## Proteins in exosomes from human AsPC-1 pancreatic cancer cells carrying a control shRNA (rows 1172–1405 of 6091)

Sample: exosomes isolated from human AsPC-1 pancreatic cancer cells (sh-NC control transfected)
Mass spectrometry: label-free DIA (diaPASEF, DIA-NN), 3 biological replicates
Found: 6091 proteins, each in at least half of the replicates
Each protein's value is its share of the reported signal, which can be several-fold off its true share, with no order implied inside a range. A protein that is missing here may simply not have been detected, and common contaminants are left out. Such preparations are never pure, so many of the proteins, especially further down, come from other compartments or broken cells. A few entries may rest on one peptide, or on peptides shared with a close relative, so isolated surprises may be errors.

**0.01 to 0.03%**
Acyl-coenzyme A thioesterase 8 (ACOT8) [usual location: peroxisome]
Disintegrin and metalloproteinase domain-containing protein 17 (ADAM17) [usual location: cell membrane]
Activator of 90 kDa heat shock protein ATPase homolog 1 (AHSA1) [usual location: cytoplasm and cytosol]
Aldo-keto reductase family 1 member A1 (AKR1A1) [usual location: cytoplasm and cytosol]
Retinal dehydrogenase 2 (ALDH1A2) [usual location: cytoplasm]
AP-1 complex subunit mu-1 (AP1M1) [usual location: Golgi and cytoplasmic vesicle]
Amyloid-beta precursor protein (APP) [usual location: cell membrane and membrane]
ADP-ribosylation factor 4 (ARF4) [usual location: Golgi and membrane]
Brefeldin A-inhibited guanine nucleotide-exchange protein 1 (ARFGEF1) [usual location: cytoplasm and perinuclear region]
Rho GTPase-activating protein 1 (ARHGAP1) [usual location: cytoplasm]
Rho GTPase-activating protein 17 (ARHGAP17) [usual location: membrane and cytoplasm]
ADP-ribosylation factor-like protein 2 (ARL2) [usual location: mitochondrion and cytoplasm]
ADP-ribosylation factor-like protein 3 (ARL3) [usual location: Golgi and cytoplasm]
Ubiquitin-like modifier-activating enzyme ATG7 (ATG7) [usual location: cytoplasm and preautophagosomal structure]
Sodium/potassium-transporting ATPase subunit beta-1 (ATP1B1) [usual location: cell membrane and apical cell membrane]
ATP synthase peripheral stalk subunit OSCP, mitochondrial (ATP5PO) [usual location: mitochondrion]
V-type proton ATPase subunit C 1 (ATP6V1C1) [usual location: cytoplasmic vesicle and secretory vesicle]
Ataxin-2-like protein (ATXN2L) [usual location: membrane and cytoplasm]
Galactosylgalactosylxylosylprotein 3-beta-glucuronosyltransferase 3 (B3GAT3) [usual location: Golgi]
BAG family molecular chaperone regulator 2 (BAG2)
BAR/IMD domain-containing adapter protein 2 (BAIAP2) [usual location: cytoplasm and membrane]
Tyrosine-protein kinase BAZ1B (BAZ1B) [usual location: nucleus]
Bisphosphoglycerate mutase (BPGM)
Bromodomain-containing protein 4 (BRD4) [usual location: nucleus and chromosome]
Protein BRICK1 (BRK1) [usual location: cytoplasm and cytoskeleton]
Complement C1q subcomponent subunit C (C1QC) [usual location: secreted and cell surface]
Calcium-binding protein 39 (CAB39) [usual location: cytoplasm]
Caspase-3 (CASP3) [usual location: cytoplasm]
Chromobox protein homolog 3 (CBX3) [usual location: nucleus]
Coiled-coil and C2 domain-containing protein 1B (CC2D1B) [usual location: nucleus]
Coiled-coil domain-containing protein 78 (CCDC78) [usual location: cytoplasm and cytoskeleton]
Coiled-coil domain-containing protein 93 (CCDC93) [usual location: early endosome]
C-C motif chemokine 3 (CCL3) [usual location: secreted]
CD151 antigen (CD151) [usual location: cell membrane]
ADP-ribosyl cyclase/cyclic ADP-ribose hydrolase 1 (CD38) [usual location: cell surface and membrane]
CD82 antigen (CD82) [usual location: cell membrane and cytoplasmic vesicle]
Cell adhesion molecule CEACAM1 (CEACAM1) [usual location: cell membrane and lateral cell membrane]
Complement factor I (CFI) [usual location: secreted and extracellular space]
Probable cytosolic iron-sulfur protein assembly protein CIAO1 (CIAO1) [usual location: cytoplasm]
Collagen alpha-1(IV) chain (COL4A1) [usual location: secreted and extracellular space]
Collagen alpha-2(IV) chain (COL4A2) [usual location: secreted and extracellular space]
COP9 signalosome complex subunit 2 (COPS2) [usual location: cytoplasm and nucleus]
Coronin-1B (CORO1B) [usual location: cytoplasm and cytoskeleton]
Cold shock domain-containing protein E1 (CSDE1) [usual location: cytoplasm and stress granule]
Casein kinase II subunit alpha (CSNK2A1) [usual location: nucleus]
Casein kinase II subunit alpha' (CSNK2A2) [usual location: nucleus and cytoplasm]
CTP synthase 2 (CTPS2)
Cathepsin S (CTSS) [usual location: lysosome and secreted]
Disabled homolog 2 (DAB2) [usual location: cytoplasm and cytoplasmic vesicle]
DAZ-associated protein 1 (DAZAP1) [usual location: cytoplasm and nucleus]
Dynactin subunit 1 (DCTN1) [usual location: cytoplasm and cytoskeleton]
Spliceosome RNA helicase DDX39B (DDX39B) [usual location: nucleus and cytoplasm]
Probable ATP-dependent RNA helicase DDX47 (DDX47) [usual location: nucleus and nucleolus]
DnaJ homolog subfamily C member 2 (DNAJC2) [usual location: nucleus and cytoplasm]
DnaJ homolog subfamily C member 3 (DNAJC3) [usual location: endoplasmic reticulum]
DNA (cytosine-5)-methyltransferase 1 (DNMT1) [usual location: nucleus]
Dipeptidyl peptidase 2 (DPP7) [usual location: lysosome and cytoplasmic vesicle]
Protein dpy-30 homolog (DPY30) [usual location: nucleus and Golgi]
Cytoplasmic dynein 1 intermediate chain 2 (DYNC1I2) [usual location: cytoplasm and cytoskeleton]
Extracellular matrix protein 1 (ECM1) [usual location: secreted and extracellular space]
Elongation factor 1-alpha 2 (EEF1A2) [usual location: endoplasmic reticulum]
Eukaryotic translation initiation factor 4 gamma 1 (EIF4G1) [usual location: cytoplasm and nucleus]
Elongator complex protein 3 (ELP3) [usual location: cytoplasm and nucleus]
Protein 4.1 (EPB41) [usual location: cytoplasm and cytoskeleton]
Band 4.1-like protein 4B (EPB41L4B) [usual location: cytoplasm and cell junction]
Electron transfer flavoprotein subunit alpha, mitochondrial (ETFA) [usual location: mitochondrion]
Ena/VASP-like protein (EVL) [usual location: cytoplasm and cytoskeleton]
Exocyst complex component 3 (EXOC3) [usual location: cytoplasm and perinuclear region]
Protein FAM161A (FAM161A) [usual location: cytoplasm and cytoskeleton]
Fructose-1,6-bisphosphatase 1 (FBP1)
High affinity immunoglobulin gamma Fc receptor I (FCGR1A) [usual location: cell membrane]
Fumarate hydratase, mitochondrial (FH) [usual location: mitochondrion and cytoplasm]
Protein flightless-1 homolog (FLII) [usual location: nucleus and cytoplasm]
Ferritin light chain (FTL) [usual location: cytoplasmic vesicle and autophagosome]
RNA-binding protein FXR1 (FXR1) [usual location: cytoplasm and cytoplasmic ribonucleoprotein granule]
Cyclin-G-associated kinase (GAK) [usual location: cytoplasm and perinuclear region]
Lysosomal acid glucosylceramidase (GBA1) [usual location: lysosome]
Glutamate--cysteine ligase regulatory subunit (GCLM)
ARF GTPase-activating protein GIT1 (GIT1) [usual location: cytoplasm and synapse]
Alpha-galactosidase A (GLA) [usual location: lysosome]
Golgi apparatus protein 1 (GLG1) [usual location: Golgi and cytoplasm]
Glutamate dehydrogenase 1, mitochondrial (GLUD1) [usual location: mitochondrion and endoplasmic reticulum]
Glucosamine 6-phosphate N-acetyltransferase (GNPNAT1) [usual location: Golgi and endosome membrane]
Transmembrane glycoprotein NMB (GPNMB) [usual location: cell membrane and melanosome membrane]
Phospholipid hydroperoxide glutathione peroxidase GPX4 (GPX4) [usual location: mitochondrion and cytoplasm]
General transcription factor IIF subunit 1 (GTF2F1) [usual location: nucleus]
Trifunctional enzyme subunit alpha, mitochondrial (HADHA) [usual location: mitochondrion]
Histidine--tRNA ligase, cytoplasmic (HARS1) [usual location: cytoplasm]
Tyrosine-protein kinase HCK (HCK) [usual location: lysosome and membrane]
Hepatoma-derived growth factor (HDGF) [usual location: nucleus and cytoplasm]
Hepatocyte growth factor-regulated tyrosine kinase substrate (HGS) [usual location: cytoplasm and early endosome membrane]
Adenosine 5'-monophosphoramidase HINT1 (HINT1) [usual location: cytoplasm and nucleus]
Hexokinase-3 (HK3)
Signal peptide peptidase (HM13) [usual location: endoplasmic reticulum and membrane]
Heterogeneous nuclear ribonucleoprotein D-like (HNRNPDL) [usual location: nucleus and cytoplasm]
Basement membrane-specific heparan sulfate proteoglycan core protein (HSPG2) [usual location: secreted and extracellular space]
Gamma-interferon-inducible lysosomal thiol reductase (IFI30) [usual location: secreted and lysosome]
Interleukin-1 receptor accessory protein (IL1RAP) [usual location: cell membrane and secreted]
Importin-7 (IPO7) [usual location: cytoplasm and nucleus]
E3 ubiquitin-protein ligase Itchy homolog (ITCH) [usual location: cell membrane and cytoplasm]
Integral membrane protein 2C (ITM2C) [usual location: lysosome and cell membrane]
Intersectin-1 (ITSN1) [usual location: endomembrane system and synapse]
Glutathione S-transferase LANCL1 (LANCL1) [usual location: cytoplasm and cell membrane]
Protein ERGIC-53 (LMAN1) [usual location: endoplasmic reticulum and Golgi]
U6 snRNA-associated Sm-like protein LSm2 (LSM2) [usual location: nucleus]
U6 snRNA-associated Sm-like protein LSm6 (LSM6) [usual location: cytoplasm and nucleus]
MAPK-interacting and spindle-stabilizing protein-like (MAPK1IP1L)
Myristoylated alanine-rich C-kinase substrate (MARCKS) [usual location: cell membrane and cytoplasm]
Mannan-binding lectin serine protease 1 (MASP1) [usual location: secreted]
Methyl-CpG-binding domain protein 5 (MBD5) [usual location: nucleus and chromosome]
Myelin basic protein (MBP) [usual location: myelin membrane and nucleus]
DNA replication licensing factor MCM6 (MCM6) [usual location: nucleus and chromosome]
Methionine aminopeptidase 1 (METAP1) [usual location: cytoplasm]
Macrophage-expressed gene 1 protein (MPEG1) [usual location: cytoplasmic vesicle membrane and cytoplasmic vesicle]
DNA-3-methyladenine glycosylase (MPG) [usual location: cytoplasm and mitochondrion]
Unconventional myosin-XVIIIa (MYO18A) [usual location: Golgi and cytoplasm]
Myoferlin (MYOF) [usual location: cell membrane and nucleus]
N-acetyl-D-glucosamine kinase (NAGK)
Protein NDRG2 (NDRG2) [usual location: cytoplasm and perinuclear region]
Protein Niban 1 (NIBAN1) [usual location: cytoplasm and membrane]
Nostrin (NOSTRIN) [usual location: cell membrane and cytoplasmic vesicle]
Neurogenic locus notch homolog protein 2 (NOTCH2) [usual location: cell membrane and nucleus]
NPC intracellular cholesterol transporter 1 (NPC1) [usual location: late endosome membrane and lysosome]
Puromycin-sensitive aminopeptidase (NPEPPS) [usual location: cytoplasm and cytosol]
Nuclear protein localization protein 4 homolog (NPLOC4) [usual location: cytoplasm and cytosol]
RNA cytosine C(5)-methyltransferase NSUN2 (NSUN2) [usual location: nucleus and nucleolus]
Nucleobindin-2 (NUCB2) [usual location: Golgi and membrane]
2'-5'-oligoadenylate synthase 2 (OAS2) [usual location: cytoplasm and perinuclear region]
Olfactomedin-4 (OLFM4) [usual location: secreted and extracellular space]
Ubiquitin thioesterase OTUB1 (OTUB1) [usual location: cytoplasm]
Proton-activated chloride channel (PACC1) [usual location: cell membrane]
Platelet-activating factor acetylhydrolase IB subunit alpha1 (PAFAH1B3) [usual location: cytoplasm]
Parkinson disease protein 7 (PARK7) [usual location: cell membrane and cytoplasm]
Protein mono-ADP-ribosyltransferase PARP4 (PARP4) [usual location: cytoplasm and nucleus]
PCI domain-containing protein 2 (PCID2) [usual location: cytoplasm and nucleus]
Pericentriolar material 1 (PCM1)
PDZ and LIM domain protein 7 (PDLIM7) [usual location: cytoplasm and cytoskeleton]
Na(+)/H(+) exchange regulatory cofactor NHE-RF3 (PDZK1) [usual location: membrane and cell membrane]
Phosphatidylethanolamine-binding protein 1 (PEBP1) [usual location: cytoplasm]
Retrotransposon-derived protein PEG10 (PEG10) [usual location: extracellular vesicle membrane and cytoplasm]
Xaa-Pro dipeptidase (PEPD)
Phosphoribosylformylglycinamidine synthase (PFAS) [usual location: cytoplasm]
Prefoldin subunit 2 (PFDN2) [usual location: nucleus and cytoplasm]
Glycerol-3-phosphate phosphatase (PGP)
PHD finger-like domain-containing protein 5A (PHF5A) [usual location: nucleus]
Pleckstrin homology domain-containing family F member 1 (PLEKHF1) [usual location: nucleus and cytoplasm]
Pleckstrin homology domain-containing family O member 2 (PLEKHO2)
DNA-directed RNA polymerases I and III subunit RPAC1 (POLR1C) [usual location: nucleus and nucleolus]
DNA-directed RNA polymerase II subunit RPB1 (POLR2A) [usual location: nucleus and cytoplasm]
DNA-directed RNA polymerase II subunit RPB3 (POLR2C) [usual location: nucleus]
Periostin (POSTN) [usual location: Golgi and secreted]
Amidophosphoribosyltransferase (PPAT)
Protein phosphatase 1 regulatory subunit 3F (PPP1R3F) [usual location: membrane]
Serine/threonine-protein phosphatase 4 regulatory subunit 2 (PPP4R2) [usual location: cytoplasm and cytoskeleton]
Peroxiredoxin-4 (PRDX4) [usual location: cytoplasm and endoplasmic reticulum]
Bone marrow proteoglycan (PRG2) [usual location: secreted and cytoplasmic vesicle]
5'-AMP-activated protein kinase subunit beta-1 (PRKAB1)
cAMP-dependent protein kinase catalytic subunit beta (PRKACB) [usual location: cytoplasm and cell membrane]
Glucosidase 2 subunit beta (PRKCSH) [usual location: endoplasmic reticulum]
DNA-dependent protein kinase catalytic subunit (PRKDC) [usual location: nucleus and nucleolus]
Vitamin K-dependent protein S (PROS1) [usual location: secreted]
Serine/threonine-protein kinase PRP4 homolog (PRP4K) [usual location: nucleus and chromosome]
Pre-mRNA-processing-splicing factor 8 (PRPF8) [usual location: nucleus]
Proteasome subunit alpha type-4 (PSMA4) [usual location: cytoplasm and nucleus]
Proteasome subunit beta type-1 (PSMB1) [usual location: cytoplasm and nucleus]
Proteasome subunit beta type-2 (PSMB2) [usual location: cytoplasm and nucleus]
Proteasome activator complex subunit 2 (PSME2)
Proteasome activator complex subunit 3 (PSME3) [usual location: nucleus and cytoplasm]
Tyrosine-protein phosphatase non-receptor type 23 (PTPN23) [usual location: nucleus and cytoplasm]
Pumilio homolog 3 (PUM3) [usual location: nucleus and nucleolus]
Pseudouridylate synthase 7 homolog (PUS7) [usual location: nucleus]
Glutamine--tRNA ligase (QARS1) [usual location: cytoplasm and cytosol]
Ras-related protein Rab-27A (RAB27A) [usual location: membrane and melanosome]
DNA repair protein RAD50 (RAD50) [usual location: nucleus and chromosome]
RNA-binding protein Raly (RALY) [usual location: nucleus]
RNA-binding protein 14 (RBM14) [usual location: nucleus and nucleolus]
RNA-binding protein 8A (RBM8A) [usual location: nucleus and cytoplasm]
RNA-binding motif protein, X chromosome (RBMX) [usual location: nucleus]
Reticulocalbin-1 (RCN1) [usual location: endoplasmic reticulum]
GTP-binding protein Rheb (RHEB) [usual location: endomembrane system and lysosome]
Rho-related GTP-binding protein RhoC (RHOC) [usual location: cell membrane and cleavage furrow]
mRNA cap guanine-N(7) methyltransferase (RNMT) [usual location: nucleus]
Aminopeptidase B (RNPEP) [usual location: secreted]
RNA polymerase-associated protein RTF1 homolog (RTF1) [usual location: nucleus and nucleoplasm]
Sterol carrier protein 2 (SCP2) [usual location: peroxisome and cytoplasm]
Retinoid-inducible serine carboxypeptidase (SCPEP1) [usual location: secreted]
Protein transport protein Sec16A (SEC16A) [usual location: endoplasmic reticulum and Golgi]
Methanethiol oxidase (SELENBP1) [usual location: nucleus and cytoplasm]
SERPINE1 mRNA-binding protein 1 (SERBP1) [usual location: cytoplasm and nucleus]
Splicing factor 3B subunit 1 (SF3B1) [usual location: nucleus]
Splicing factor 3B subunit 6 (SF3B6) [usual location: nucleus]
SHC-transforming protein 1 (SHC1) [usual location: cytoplasm and cell junction]
SLAM family member 8 (SLAMF8) [usual location: membrane]
Neutral amino acid transporter A (SLC1A4) [usual location: membrane and melanosome]
Solute carrier family 2, facilitated glucose transporter member 1 (SLC2A1) [usual location: cell membrane and melanosome]
Solute carrier family 2, facilitated glucose transporter member 3 (SLC2A3) [usual location: cell membrane and perikaryon]
Choline transporter-like protein 1 (SLC44A1) [usual location: cell membrane and mitochondrion]
Anion exchange protein (SLC4A7)
Stromal membrane-associated protein 2 (SMAP2) [usual location: cytoplasm]
Spermine synthase (SMS)
U5 small nuclear ribonucleoprotein 40 kDa protein (SNRNP40) [usual location: nucleus]
Sorting nexin-27 (SNX27) [usual location: early endosome membrane and cytoplasm]
Sprouty-related, EVH1 domain-containing protein 1 (SPRED1) [usual location: cell membrane and membrane]
Suppressor of tumorigenicity 14 protein (ST14) [usual location: membrane]
Signal transducer and activator of transcription 1-alpha/beta (STAT1) [usual location: cytoplasm and nucleus]
Metalloreductase STEAP3 (STEAP3) [usual location: endosome membrane]
Serine/threonine-protein kinase 26 (STK26) [usual location: cytoplasm and Golgi]
E3 ubiquitin-protein ligase CHIP (STUB1) [usual location: cytoplasm and nucleus]
Syntaxin-4 (STX4) [usual location: cell membrane and cell projection]
Sulfotransferase 1A1 (SULT1A1) [usual location: cytoplasm]
Transcription elongation factor SPT4 (SUPT4H1) [usual location: nucleus]
Switch-associated protein 70 (SWAP70) [usual location: cytoplasm and cell membrane]
Transcription elongation regulator 1 (TCERG1) [usual location: nucleus]
THO complex subunit 7 (THOC7) [usual location: cytoplasm and nucleus]
Nucleolysin TIAR (TIAL1) [usual location: nucleus and cytoplasm]
Tropomodulin-3 (TMOD3) [usual location: cytoplasm and cytoskeleton]
Thymosin beta-10 (TMSB10) [usual location: cytoplasm and cytoskeleton]
Target of Myb1 membrane trafficking protein (TOM1) [usual location: cytoplasm and endosome membrane]
DNA topoisomerase 2-beta (TOP2B) [usual location: nucleus and nucleolus]
Protein tweety homolog 2 (TTYH2) [usual location: cell membrane]
Thioredoxin-like protein 1 (TXNL1) [usual location: cytoplasm and nucleus]
SUMO-conjugating enzyme UBC9 (UBE2I) [usual location: nucleus and cytoplasm]
Protein unc-119 homolog A (UNC119) [usual location: cytoplasm and cytoskeleton]
General vesicular transport factor p115 (USO1) [usual location: cytoplasm and cytosol]
UDP-glucuronic acid decarboxylase 1 (UXS1) [usual location: Golgi]
Vesicle-associated membrane protein-associated protein A (VAPA) [usual location: endoplasmic reticulum and cell membrane]
Pantetheinase (VNN1) [usual location: cell membrane]
Vesicle transport through interaction with t-SNAREs homolog 1B (VTI1B) [usual location: early endosome membrane and late endosome membrane]
WW domain-binding protein 2 (WBP2) [usual location: cytoplasm and nucleus]
WD repeat-containing protein 26 (WDR26) [usual location: cytoplasm and nucleus]
WD repeat-containing protein 91 (WDR91) [usual location: early endosome membrane and late endosome membrane]
5'-3' exoribonuclease 1 (XRN1) [usual location: cytoplasm]
YTH domain-containing family protein 2 (YTHDF2) [usual location: cytoplasm and cytosol]
CAAX prenyl protease 1 homolog (ZMPSTE24) [usual location: endoplasmic reticulum and nucleus]